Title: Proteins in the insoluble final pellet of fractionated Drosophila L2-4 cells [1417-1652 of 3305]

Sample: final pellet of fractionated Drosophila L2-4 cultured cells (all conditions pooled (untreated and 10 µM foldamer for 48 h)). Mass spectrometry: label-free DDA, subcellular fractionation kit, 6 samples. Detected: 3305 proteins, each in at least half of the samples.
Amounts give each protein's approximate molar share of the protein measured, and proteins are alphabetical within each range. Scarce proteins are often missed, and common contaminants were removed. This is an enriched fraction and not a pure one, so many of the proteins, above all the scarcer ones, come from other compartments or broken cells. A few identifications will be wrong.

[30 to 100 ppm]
{"Gene": "Actn", "Protein": "Alpha-actinin, sarcomeric"}
{"Gene": "AIF", "Protein": "Putative apoptosis-inducing factor 1, mitochondrial"}
{"Gene": "alpha-Man-Ia", "Protein": "Mannosyl-oligosaccharide alpha-1,2-mannosidase IA"}
{"Gene": "alpha-PheRS", "Protein": "Phenylalanine--tRNA ligase alpha subunit"}
{"Gene": "anon-21Ca", "Protein": "RE22315p"}
{"Gene": "anon-87Ab", "Protein": "LD21727p"}
{"Gene": "AP-2mu", "Protein": "Adaptor protein complex 2, mu subunit, isoform A"}
{"Gene": "Arc1", "Protein": "Activity-regulated cytoskeleton associated protein 1"}
{"Gene": "Arc42", "Protein": "Short-chain specific acyl-CoA dehydrogenase, mitochondrial"}
{"Gene": "ArgRS", "Protein": "Probable arginine--tRNA ligase, cytoplasmic"}
{"Gene": "Arl1", "Protein": "ADP-ribosylation factor-like protein 1"}
{"Gene": "Arpc1", "Protein": "Actin-related protein 2/3 complex subunit"}
{"Gene": "asrij", "Protein": "OCIA domain-containing protein 1"}
{"Gene": "Atx2", "Protein": "Ataxin-2 homolog"}
{"Gene": "bark", "Protein": "Protein bark beetle"}
{"Gene": "BcDNA:GH03108", "Protein": "DnaJ homolog subfamily C member 21"}
{"Gene": "BcDNA:LD06317", "Protein": "GEO05053p1"}
{"Gene": "BEST:LD29336", "Protein": "CG8326-PA"}
{"Gene": "BuGZ", "Protein": "Bub3 interacting GLEBS and zinc finger domain protein, isoform A"}
{"Gene": "CalpA", "Protein": "Calpain-A"}
{"Gene": "CanB2/CanB", "Protein": "Calcineurin subunit B type 2"}
{"Gene": "Cap-D2", "Protein": "Condensin complex subunit 1"}
{"Gene": "Ccm3", "Protein": "Cerebral cavernous malformation 3"}
{"Gene": "Cdc42", "Protein": "Cdc42 homolog"}
{"Gene": "Cdk1", "Protein": "Cyclin-dependent kinase 1"}
{"Gene": "CG10467-RA", "Protein": "Aldose 1-epimerase"}
{"Gene": "CG11779-RB", "Protein": "Mitochondrial import inner membrane translocase subunit TIM44"}
{"Gene": "CG1354", "Protein": "Obg-like ATPase 1"}
{"Gene": "CG15099", "Protein": "Protein DOP1 homolog"}
{"Gene": "CG1737-RA", "Protein": "Uncharacterized protein, isoform C"}
{"Gene": "CG17715-RC", "Protein": "Uncharacterized protein, isoform A"}
{"Gene": "CG31879", "Protein": "LD45607p"}
{"Gene": "cg4266", "Protein": "Insulator su(Hw) mRNA adaptor, isoform D"}
{"Gene": "CG4951", "Protein": "Uncharacterized protein CG4951"}
{"Gene": "CG6263", "Protein": "Phospholipid-transporting ATPase"}
{"Gene": "cg7879", "Protein": "FI22004p1"}
{"Gene": "CG8026-RB", "Protein": "MIP14680p"}
{"Gene": "CG8054", "Protein": "GH23453p"}
{"Gene": "CHMP2B", "Protein": "Charged multivesicular body protein 2b"}
{"Gene": "cmb", "Protein": "Combover, isoform D"}
{"Gene": "Cnot4", "Protein": "CCR4-NOT transcription complex subunit 4, isoform L"}
{"Gene": "Coa7", "Protein": "Cytochrome c oxidase assembly factor 7 homolog"}
{"Gene": "Cortactin", "Protein": "Cortactin, isoform A"}
{"Gene": "Cp190", "Protein": "Centrosome-associated zinc finger protein Cp190"}
{"Gene": "CSN6", "Protein": "COP9 signalosome complex subunit 6"}
{"Gene": "CSN7", "Protein": "COP9 signalosome complex subunit 7"}
{"Gene": "dalao", "Protein": "Brahma associated protein 111kD"}
{"Gene": "Dbp73D", "Protein": "Probable ATP-dependent RNA helicase Dbp73D"}
{"Gene": "dco", "Protein": "Discs overgrown protein kinase"}
{"Gene": "Dhc64C", "Protein": "Dynein heavy chain 64C, isoform E"}
{"Gene": "dHYPK", "Protein": "GEO07882p1"}
{"Gene": "Dlic", "Protein": "Dynein light intermediate chain"}
{"Gene": "dmCG15098", "Protein": "LP21121p"}
{"Gene": "Dmel\\CG12171", "Protein": "RE01652p"}
{"Gene": "Dmel\\CG14352", "Protein": "Regulatory protein zeste"}
{"Gene": "Dmel\\CG14480", "Protein": "AT07420p"}
{"Gene": "Dmel\\CG15107", "Protein": "Regulatory protein zeste"}
{"Gene": "Dmel\\CG17493", "Protein": "Uncharacterized protein, isoform B"}
{"Gene": "Dmel\\CG2875", "Protein": "LD21615p"}
{"Gene": "Dmel\\CG2924", "Protein": "LD28546p"}
{"Gene": "Dmel\\CG31075", "Protein": "Uncharacterized protein, isoform A"}
{"Gene": "Dmel\\CG31548", "Protein": "Ketoreductase domain-containing protein"}
{"Gene": "Dmel\\CG33116", "Protein": "FI05338p"}
{"Gene": "Dmel\\CG3436", "Protein": "U5 small nuclear ribonucleoprotein 40 kDa protein"}
{"Gene": "Dmel\\CG3702", "Protein": "LP05054p"}
{"Gene": "Dmel\\CG3847", "Protein": "LD24968p"}
{"Gene": "Dmel\\CG4390", "Protein": "S-formylglutathione hydrolase"}
{"Gene": "Dmel\\CG5346", "Protein": "FI07970p"}
{"Gene": "Dmel\\CG5355", "Protein": "Prolyl endopeptidase"}
{"Gene": "Dmel\\CG5742", "Protein": "LD29875p"}
{"Gene": "Dmel\\CG6178", "Protein": "Luciferin 4-monooxygenase"}
{"Gene": "Dmel\\CG7382", "Protein": "Mitochondrial import inner membrane translocase subunit Tim21"}
{"Gene": "Dmel\\CG8003", "Protein": "LD35289p"}
{"Gene": "Dmel\\CG8043", "Protein": "GH14121p"}
{"Gene": "Dmel\\CG8478", "Protein": "LD23630p"}
{"Gene": "Dmel\\CG8929", "Protein": "Uncharacterized protein, isoform C"}
{"Gene": "Dmel\\CG9018", "Protein": "Uncharacterized protein, isoform A"}
{"Gene": "Dmel\\CG9330", "Protein": "ATP-binding cassette sub-family F member 3"}
{"Gene": "Dmel\\CG9953", "Protein": "Serine protease K12H4.7"}
{"Gene": "dos", "Protein": "Protein daughter of sevenless"}
{"Gene": "dpa", "Protein": "DNA replication licensing factor MCM4"}
{"Gene": "east", "Protein": "EG:133E12.4 protein"}
{"Gene": "EB-SUN", "Protein": "FI16628p1"}
{"Gene": "EG:25E8.3", "Protein": "U3 small nucleolar RNA-associated protein 15 homolog"}
{"Gene": "EG:63B12.11", "Protein": "GEO02601p1"}
{"Gene": "eIF2B-beta", "Protein": "EG:100G10.3 protein"}
{"Gene": "Elys", "Protein": "Protein ELYS homolog"}
{"Gene": "enok", "Protein": "Histone acetyltransferase"}
{"Gene": "Ent2", "Protein": "Equilibrative nucleoside transporter 2, isoform A"}
{"Gene": "Fen1", "Protein": "Flap endonuclease 1"}
{"Gene": "Fgop2", "Protein": "FGFR1 oncogene partner 2 homolog"}
{"Gene": "Fip1", "Protein": "FIP1-like 1 protein"}
{"Gene": "GAA1", "Protein": "Glycosylphosphatidylinositol anchor attachment 1"}
{"Gene": "Galphai", "Protein": "G protein alpha i subunit"}
{"Gene": "Galphao", "Protein": "G protein alpha o subunit"}
{"Gene": "Gclc", "Protein": "Glutamate--cysteine ligase"}
{"Gene": "Gem3", "Protein": "RNA helicase"}
{"Gene": "Gfat2", "Protein": "Glutamine--fructose-6-phosphate transaminase (isomerizing)"}
{"Gene": "GlcAT-I", "Protein": "Galactosylgalactosylxylosylprotein 3-beta-glucuronosyltransferase I"}
{"Gene": "glu", "Protein": "Structural maintenance of chromosomes protein"}
{"Gene": "Gpkow", "Protein": "FI23980p1"}
{"Gene": "Hem", "Protein": "Membrane-associated protein Hem"}
{"Gene": "Hexim", "Protein": "Hexamethylene bisacetamide inducible, isoform A"}
{"Gene": "Hibadh", "Protein": "3-hydroxyisobutyrate dehydrogenase, mitochondrial"}
{"Gene": "Hlc", "Protein": "RNA helicase"}
{"Gene": "hog", "Protein": "GEO12045p1"}
{"Gene": "hpo", "Protein": "Serine/threonine-protein kinase hippo"}
{"Gene": "hyd", "Protein": "E3 ubiquitin-protein ligase hyd"}
{"Gene": "Incenp", "Protein": "Inner centromere protein, isoform A"}
{"Gene": "Ing5", "Protein": "Inhibitor of growth protein 5"}
{"Gene": "IntS3", "Protein": "Integrator complex subunit 3"}
{"Gene": "Ipo9", "Protein": "Importin-9"}
{"Gene": "jigr1", "Protein": "Jing interacting gene regulatory 1, isoform A"}
{"Gene": "JIL-1", "Protein": "Chromosomal serine/threonine-protein kinase JIL-1"}
{"Gene": "ksh", "Protein": "Protein kish"}
{"Gene": "l(2)37Cb", "Protein": "RNA helicase"}
{"Gene": "l(2)gd1", "Protein": "Coiled-coil and C2 domain-containing protein 1-like"}
{"Gene": "l(2)k09913", "Protein": "Lethal (2) k09913, isoform G"}
{"Gene": "l(3)80Fj", "Protein": "Lethal (3) 80Fj, isoform A"}
{"Gene": "Lasp", "Protein": "LIM and SH3 domain protein Lasp"}
{"Gene": "lqfR", "Protein": "Liquid facets-Related, isoform D"}
{"Gene": "mad2", "Protein": "Mitotic spindle assembly checkpoint protein MAD2A"}
{"Gene": "mahe", "Protein": "RNA helicase"}
{"Gene": "Mcad", "Protein": "Medium-chain specific acyl-CoA dehydrogenase, mitochondrial"}
{"Gene": "Mccc2", "Protein": "Probable methylcrotonoyl-CoA carboxylase beta chain, mitochondrial"}
{"Gene": "Mcm7", "Protein": "DNA replication licensing factor Mcm7"}
{"Gene": "Meltrin", "Protein": "Meltrin, isoform D"}
{"Gene": "Membrin", "Protein": "Probable Golgi SNAP receptor complex member 2"}
{"Gene": "Mettl1", "Protein": "tRNA (guanine-N(7)-)-methyltransferase"}
{"Gene": "mRpL32", "Protein": "Large ribosomal subunit protein bL32m"}
{"Gene": "mRpL40", "Protein": "Mitochondrial ribosomal protein L40"}
{"Gene": "mRpL50", "Protein": "39S ribosomal protein L50, mitochondrial"}
{"Gene": "mRpS26", "Protein": "Small ribosomal subunit protein mS26"}
{"Gene": "mRpS7", "Protein": "Small ribosomal subunit protein uS7m"}
{"Gene": "mt:CoI", "Protein": "Cytochrome c oxidase subunit 1"}
{"Gene": "mt:Cyt-b", "Protein": "Cytochrome b"}
{"Gene": "mxt", "Protein": "Eukaryotic translation initiation factor 4E-binding protein Mextli"}
{"Gene": "Nab2", "Protein": "Zinc finger CCCH domain-containing protein 14"}
{"Gene": "nbs", "Protein": "Nibrin"}
{"Gene": "ND-13A", "Protein": "NADH dehydrogenase [ubiquinone] iron-sulfur protein 6, mitochondrial"}
{"Gene": "nemy", "Protein": "Glutaminase"}
{"Gene": "NO66", "Protein": "Bifunctional lysine-specific demethylase and histidyl-hydroxylase NO66"}
{"Gene": "Noc3", "Protein": "Nucleolar complex protein 3"}
{"Gene": "Nup205", "Protein": "Nuclear pore complex protein Nup205"}
{"Gene": "Nup214", "Protein": "Nuclear pore complex protein Nup214"}
{"Gene": "Nup35", "Protein": "Nucleoporin Nup35"}
{"Gene": "Nup37", "Protein": "Nucleoporin Nup37"}
{"Gene": "O-fut1", "Protein": "GDP-fucose protein O-fucosyltransferase 1"}
{"Gene": "Oat", "Protein": "Ornithine aminotransferase, mitochondrial"}
{"Gene": "or", "Protein": "Adaptor protein complex AP-3 small chain sigma3"}
{"Gene": "Orct2", "Protein": "Organic cation transporter-like protein"}
{"Gene": "PDCD-5", "Protein": "GEO07442p1"}
{"Gene": "PIG-T", "Protein": "Phosphatidylinositol glycan anchor biosynthesis class T"}
{"Gene": "Polr2C", "Protein": "DNA-directed RNA polymerase II subunit RPB3"}
{"Gene": "Ppt1", "Protein": "Palmitoyl-protein thioesterase 1"}
{"Gene": "Prosalpha3", "Protein": "Proteasome subunit alpha type-4"}
{"Gene": "Prosbeta6", "Protein": "Proteasome subunit beta type-1"}
{"Gene": "Pss", "Protein": "Phosphatidylserine synthase"}
{"Gene": "qkr58E-2", "Protein": "Quaking related 58E-2, isoform A"}
{"Gene": "Reps", "Protein": "RALBP1 associated Eps domain containing, isoform B"}
{"Gene": "Rexo5", "Protein": "LD29573p"}
{"Gene": "RhoGAP71E", "Protein": "Rho GTPase activating protein at 71E, isoform F"}
{"Gene": "Rlb1", "Protein": "Rlb1"}
{"Gene": "robl", "Protein": "Dynein light chain roadblock"}
{"Gene": "RpI12", "Protein": "DNA-directed RNA polymerase subunit"}
{"Gene": "Rpn3", "Protein": "Probable 26S proteasome non-ATPase regulatory subunit 3"}
{"Gene": "RpS15Ab", "Protein": "Small ribosomal subunit protein uS8B"}
{"Gene": "Rrp4", "Protein": "Ribosomal RNA-processing protein 4"}
{"Gene": "Rtnl1", "Protein": "Reticulon-like protein"}
{"Gene": "scaf6", "Protein": "LD21442p"}
{"Gene": "Scox", "Protein": "AT19154p"}
{"Gene": "Sec16", "Protein": "Secretory 16, isoform E"}
{"Gene": "Sec20", "Protein": "IP18173p"}
{"Gene": "Sec23", "Protein": "Protein transport protein SEC23"}
{"Gene": "Sec24CD", "Protein": "LP05220p"}
{"Gene": "Secp43", "Protein": "tRNA selenocysteine 1-associated protein 1"}
{"Gene": "shep", "Protein": "Protein alan shepard"}
{"Gene": "shi", "Protein": "Dynamin"}
{"Gene": "shu", "Protein": "Inactive peptidyl-prolyl cis-trans isomerase shutdown"}
{"Gene": "Sin3A", "Protein": "Sin3A, isoform H"}
{"Gene": "sip2", "Protein": "LD08056p"}
{"Gene": "Ski6", "Protein": "FI07225p"}
{"Gene": "Slmap", "Protein": "Sarcolemmal membrane-associated protein"}
{"Gene": "Smn", "Protein": "Survival motor neuron protein"}
{"Gene": "Stt3A", "Protein": "Dolichyl-diphosphooligosaccharide--protein glycotransferase"}
{"Gene": "stwl", "Protein": "Stonewall, isoform B"}
{"Gene": "Tap42", "Protein": "LD07294p"}
{"Gene": "Tmem208", "Protein": "Transmembrane protein 208"}
{"Gene": "Tret1", "Protein": "Trehalose transporter 1"}
{"Gene": "Tsp", "Protein": "GH27479p"}
{"Gene": "twin", "Protein": "Poly(A)-specific ribonuclease"}
{"Gene": "tyf", "Protein": "Twenty-four, isoform B"}
{"Gene": "Uck", "Protein": "Uridine-cytidine kinase"}
{"Gene": "Usp7", "Protein": "Ubiquitin carboxyl-terminal hydrolase 7"}
{"Gene": "velo", "Protein": "LD44235p"}
{"Gene": "Vha13", "Protein": "V-type proton ATPase subunit G"}
{"Gene": "Vha36-1", "Protein": "V-type proton ATPase subunit D 1"}
{"Gene": "VhaM9.7-b", "Protein": "V-type proton ATPase subunit"}
{"Gene": "VhaSFD", "Protein": "V-type proton ATPase subunit H"}
{"Gene": "vimar", "Protein": "GTPase-GDP dissociation stimulator vimar"}
{"Gene": "Vps20", "Protein": "Vacuolar protein sorting 20, isoform A"}
{"Gene": "Vps29", "Protein": "Vacuolar protein sorting-associated protein 29"}
{"Gene": "Vps37B", "Protein": "LD45836p"}
{"Gene": "Vti1a", "Protein": "LD27967p"}
{"Gene": "XRCC1", "Protein": "FI04011p"}
{"Gene": "yata", "Protein": "N-terminal kinase-like protein"}
{"Gene": "Zip102B", "Protein": "Zinc/iron regulated transporter-related protein 102B, isoform E"}
{"Gene": "Zn72D", "Protein": "Zinc-finger protein at 72D, isoform B"}

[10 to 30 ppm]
{"Gene": "Ahcy", "Name": "Adenosylhomocysteinase"}
{"Gene": "AP-1sigma", "Name": "AP complex subunit sigma"}
{"Gene": "arg", "Name": "Arginase"}
{"Gene": "Creld", "Name": "RE58433p"}
{"Gene": "CtBP", "Name": "C-terminal binding protein, isoform I"}
{"Gene": "DENR", "Name": "Density-regulated protein homolog"}
{"Gene": "Dmel\\CG17691", "Name": "2-oxoisovalerate dehydrogenase subunit beta, mitochondrial"}
{"Gene": "Dmel\\CG32448", "Name": "Small integral membrane protein 8"}
{"Gene": "Eaf", "Name": "Ell-associated factor Eaf"}
{"Gene": "Gmap", "Name": "Golgi microtubule-associated protein, isoform D"}
{"Gene": "Gnpnat", "Name": "Probable glucosamine 6-phosphate N-acetyltransferase"}
{"Gene": "GstT2", "Name": "Glutathione S transferase T2"}
{"Gene": "Hacl", "Name": "2-hydroxyacyl-CoA lyase"}
{"Gene": "HP5", "Name": "Heterochromatin protein 5, isoform B"}
{"Gene": "lic", "Name": "Licorne"}
{"Gene": "loj", "Name": "LD30746p"}
{"Gene": "lola", "Name": "Longitudinals lacking protein, isoform G"}
{"Gene": "Mcm2", "Name": "DNA replication licensing factor Mcm2"}
{"Gene": "mRpL14", "Name": "60S ribosomal protein L23"}
{"Gene": "mRpL55", "Name": "Large ribosomal subunit protein mL55"}
{"Gene": "Patronin", "Name": "Patronin"}
{"Gene": "qkr58E-3", "Name": "QKR58E-3"}
{"Gene": "RhoGEF2", "Name": "Rho guanine nucleotide exchange factor 2, isoform G"}
{"Gene": "RIOK2", "Name": "Non-specific serine/threonine protein kinase"}
{"Gene": "scrib", "Name": "Protein lap4"}
{"Gene": "su(Hw)", "Name": "Zinc finger protein su(Hw)"}
{"Gene": "Swim", "Name": "RE01730p"}
{"Gene": "UKL", "Name": "Peptidyl-prolyl cis-trans isomerase"}